# suc22 (Ribonucleoside-diphosphate reductase small chain) in Schizosaccharomyces pombe

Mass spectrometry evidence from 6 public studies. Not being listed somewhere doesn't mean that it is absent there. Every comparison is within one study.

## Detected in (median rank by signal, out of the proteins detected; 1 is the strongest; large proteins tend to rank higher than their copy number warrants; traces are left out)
- cultured cells — #320 of 1800 (4 studies, 130 to 480)

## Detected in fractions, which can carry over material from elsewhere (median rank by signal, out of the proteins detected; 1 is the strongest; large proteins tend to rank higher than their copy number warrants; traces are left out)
- cultured cells, culture medium — #240 of 2800 (1 study)

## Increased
- phosphate-free medium for 8 h vs before starvation [Schizosaccharomyces pombe whole-cell lysates]: 1.5-fold
- phosphate-free medium for 12 h vs before starvation [Schizosaccharomyces pombe whole-cell lysates]: 1.7-fold
- phosphate-free medium for 24 h vs before starvation [Schizosaccharomyces pombe whole-cell lysates]: 2.3-fold
- phosphate starvation for 12 h vs phosphate-replete medium [culture medium of Schizosaccharomyces pombe cells grown in defined synthetic medium for 12 h]: 7.8-fold (n=3)